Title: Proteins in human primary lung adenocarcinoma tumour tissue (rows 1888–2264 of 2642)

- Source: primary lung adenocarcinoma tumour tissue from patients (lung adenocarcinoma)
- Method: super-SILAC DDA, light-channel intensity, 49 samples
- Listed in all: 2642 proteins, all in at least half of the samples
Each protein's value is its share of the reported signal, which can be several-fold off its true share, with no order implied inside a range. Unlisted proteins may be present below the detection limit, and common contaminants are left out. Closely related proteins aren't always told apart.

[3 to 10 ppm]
- ACACA
- ACADSB
- ACAT2
- ACOT7
- ACOX1
- ADAM9
- ADD3
- ADGRE5
- AFDN
- AGL
- ALG2
- ALG5
- ANK3
- ANO6
- AP1S1
- AP3S1
- APPL1
- AQR
- ARFGAP1
- ARFGEF1
- ARHGEF1
- ARL1
- ARMT1
- ARRB1
- ASL
- ATOX1
- ATP13A1
- ATP6V0A1
- ATP6V1C1
- B3GAT3
- BAX
- BCL2L13
- BID
- BIN1
- BLMH
- BOP1
- BPNT1
- C5
- C8A
- CAMK2G
- CARHSP1
- CARS1
- CASK
- CBX5
- CD46
- CD63
- CD99
- CDH11
- CDK5RAP3
- CDS2
- CELF1
- CFL2
- CHERP
- CHLSN
- CHORDC1
- CIAO2B
- CIAPIN1
- CKAP5
- CLPTM1L
- CMBL
- CNOT1
- CNOT9
- COL10A1
- COL5A1
- COMMD8
- COMMD9
- CPD
- CPOX
- CPSF3
- CRABP2
- CRK
- CRYAB
- CSRP2
- CSTB
- CSTF3
- CTBP2
- CTSZ
- CUL1
- CUL4A
- DARS2
- DCUN1D1
- DDAH1
- DDX23
- DNAJA3
- DNAJC11
- DNAJC13
- DNAJC7
- DNAJC9
- DNPH1
- DPY19L1
- DUSP3
- DUT
- ECI2
- EEA1
- EFHD2
- EIF2B1
- EIF3K
- EIF4E
- EMC2
- EML2
- ENO2
- ENOPH1
- EPS15L1
- EPS8L2
- ERGIC2
- ERLEC1
- ERLIN1
- ESRP1
- EXOC4
- FADD
- FAM50A
- FECH
- FLAD1
- FNTA
- GALC
- GALNT7
- GBF1
- GDA
- GGT5
- GLO1
- GLTP
- GLUL
- GNPDA1
- GOLGA2
- GOLGB1
- GOLM1
- GPD1L
- GSK3B
- GSTM2
- HAT1
- HIBCH
- HLA-DPA1
- HMGCL
- HMGN3
- HPCAL1/HPCA
- HTATSF1
- HTRA2
- IAH1
- IGHV3-30-5/IGHV3-30/IGHV3-23
- IGHV3-9/IGHV3-43D
- IGKV2-28/IGKV2D-28/IGKV2-40/…
- IGLV3-21/IGLV3-9
- ITGA3
- ITIH4
- ITPA
- JPT1
- KCNAB2
- KDM1A
- KGD4
- KPNA3
- KYNU
- LACTB
- LAD1
- LAMC2
- LAMTOR2
- LAMTOR5
- LARP1
- LEMD2
- LIN7C
- LSM7
- LYPLA1
- MAN2A1
- MAP2K3
- MARCKSL1
- MAT2A
- MAVS
- MCM2
- MCM3
- MCM5
- MCU
- MDK
- MEMO1
- MFGE8
- MICOS13
- MIX23
- MMS19
- MPC1
- MPDU1
- MPST
- MRPL1
- MRPL2
- MRPL23
- MRPL3
- MRPL41
- MRPL45
- MRPL46
- MRPL49
- MRPL54
- MRPS22
- MRPS35
- MRPS5
- MSH2
- MTHFD2
- MTREX
- MTX1
- MXRA5
- MYCBP
- NAA10
- NAA15
- NAA50
- NAE1
- NAPRT
- NAT10
- NDUFAF2
- NDUFS5
- NDUFS6
- NELFB
- NHLRC2
- NIF3L1
- NIP7
- NIPSNAP3A
- NLN
- NOL3
- NOL6
- NRAS
- NT5C
- NUCB1
- NUCB2
- NUDT5
- NUP153
- NUP205
- NUP214
- NUP50
- NUP98
- OGA
- PAIP1
- PALM2AKAP2
- PARP4
- PBDC1
- PCCB
- PCNP
- PCOLCE
- PDCD5
- PDLIM3
- PDZD11
- PEF1
- PFAS
- PFDN5
- PFDN6
- PHF5A
- PIGS
- PLA2G4A
- PLAA
- PLAUR
- PLEKHO2
- PMPCB
- POFUT1
- POLDIP2
- POLR1C
- POLR2E
- POLR2H
- PPCS
- PPIH
- PPP3CA
- PRKAA1
- PRPF4
- PRPS2
- PRPSAP1
- PRXL2A
- PSAT1
- PSIP1
- PTCD3
- PTGES
- PTGR1
- PTK2
- PTK7
- PTPN12
- PTPN23
- QDPR
- QSOX1
- RAB31
- RALB
- RANBP3
- RAPH1
- RBM10
- RBM12
- RBX1
- RETREG3
- RHOT2
- RNMT
- ROCK2
- RRP12
- RRS1
- RTCA
- RTN1
- S100A14
- SAP18
- SAR1B
- SART1
- SCRN1
- SCYL1
- SDC1
- SDF4
- SEC24B
- SEH1L
- SELENOI
- SEPTIN6
- SERPINB2
- SERPINB5
- SGTA
- SH3BGRL
- SH3GL1
- SHC1
- SHMT1
- SLC25A12
- SLC25A22
- SLC27A3
- SLFN5
- SMAD2
- SMS
- SNX27
- SOAT1
- SPTLC1
- SRPRA
- SRXN1
- STK24
- STMN1
- STX7
- SUSD2
- SVIL
- SYK
- SYMPK
- TACO1
- TAX1BP3
- TBCB
- TBCE
- TBRG4
- TFAM
- TGOLN2
- THOC2
- THOC6
- THOP1
- TIGAR
- TINAGL1
- TJP2
- TKFC
- TMEM245
- TMEM263
- TMSB4X
- TMX3
- TMX4
- TNFAIP8
- TOMM34
- TRIP10
- TRMT112
- TSG101
- TTR
- TUBG1/TUBG2
- TXNDC12
- U2SURP
- UAP1
- UBA5
- UBE2Z
- UBQLN4
- UCHL3
- UFL1
- USP10
- USP15
- VBP1
- VPS18
- VWA1
- WASHC4
- WBP11
- WDR12
- WDR18
- WDR43
- WDR44
- XPOT
- YARS2
- YKT6
- YLPM1
- ZC3H15
- ZNF207

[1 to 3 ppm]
- DYNLRB1
- PPP1R14B
- TNPO2
- UNC93B1